## Os01g0784800 NAD(P)H dehydrogenase (quinone) in Oryza sativa

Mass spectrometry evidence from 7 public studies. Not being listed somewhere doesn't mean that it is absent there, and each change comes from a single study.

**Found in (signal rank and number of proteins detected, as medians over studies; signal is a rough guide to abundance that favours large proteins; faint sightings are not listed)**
• shoot (Oryza sativa with Rhizoctonia solani) [rank 190 of 4300 (1 study)]
• shoot [rank 200 of 4300 (1 study)]
• seedling [rank 220 of 4200 (1 study)]
• leaf [rank 380 of 6800 (4 studies, 230 to 1600)]
• leaf (Oryza sativa with Schizotetranychus oryzae) [rank 130 of 510 (1 study)]

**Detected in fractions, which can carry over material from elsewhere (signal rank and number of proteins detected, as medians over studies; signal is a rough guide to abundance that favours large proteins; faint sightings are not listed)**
• leaf, plasma membrane [rank 230 of 2000 (1 study)]
• shoot, extracellular vesicles [rank 330 of 3900 (1 study)]
• leaf sheath, plasma membrane [rank 330 of 1900 (1 study)]
• shoot, extracellular vesicles (Oryza sativa with Rhizoctonia solani) [rank 680 of 3300 (1 study)]

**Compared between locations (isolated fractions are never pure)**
• Oryza sativa | seed vs leaf | 26× lower (n=3)